# Sus scrofa C7 (Complement component C7) [Q9TUQ3]

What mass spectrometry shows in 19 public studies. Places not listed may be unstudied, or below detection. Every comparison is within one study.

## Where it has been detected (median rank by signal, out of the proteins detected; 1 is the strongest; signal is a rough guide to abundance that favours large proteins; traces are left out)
* blood plasma — rank 68 of 1000 (1 study)
* cerebrospinal fluid — rank 70 of 740 (1 study)
* blood serum — rank 110 of 320 (1 study)
* granulosa cells — rank 550 of 4300 (1 study)
* right atrium — rank 650 of 5200 (1 study)
* lung — rank 910 of 4200 (2 studies, 910 to 920)
* skeletal muscle — rank 890 of 3000 (1 study)
* artery — rank 810 of 2100 (1 study)
* right ventricle — rank 1300 of 5000 (1 study)
* ileum — rank 1100 of 3300 (1 study)
* left atrium — rank 1400 of 5200 (1 study)
* lung upper lobe — rank 1100 of 2900 (1 study)
* left ventricle — rank 1400 of 5000 (1 study)
* lung lower lobe — rank 1200 of 3200 (1 study)
* breast — rank 1200 of 2200 (1 study)
* cecum — rank 1600 of 3500 (1 study)
* heart — rank 1300 of 2400 (1 study)
* proximal colon — rank 1700 of 3500 (1 study)
* lung — rank 2000 of 4600 (1 study)
* duodenum — rank 1900 of 3500 (1 study)
* jejunum — rank 1900 of 3500 (1 study)
* stomach pylorus — rank 2100 of 3000 (1 study)
* distal colon — rank 2100 of 3200 (1 study)
* pancreas — rank 3200 of 6500 (2 studies, 3100 to 3300)
* liver — rank 3200 of 5600 (1 study)
* longissimus dorsi muscle — rank 3400 of 5100 (1 study)

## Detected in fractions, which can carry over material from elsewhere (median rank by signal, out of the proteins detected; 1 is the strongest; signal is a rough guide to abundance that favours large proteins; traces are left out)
* blood plasma, depleted of abundant proteins — rank 68 of 1100 (1 study)
* blood serum, depleted of abundant proteins — rank 56 of 390 (1 study)

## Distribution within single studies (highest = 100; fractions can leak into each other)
* right atrium 100, right ventricle 29, left ventricle 28, left atrium 27

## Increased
* longissimus dorsi muscle of large-body Lijiang pigs; 6 months vs 0 months old, large-body Lijiang pigs: 1.6-fold (n=3)

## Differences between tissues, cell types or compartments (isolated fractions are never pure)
* heart tissue biopsies of pigs; right atrium vs right ventricle: 3.4-fold higher (n=3)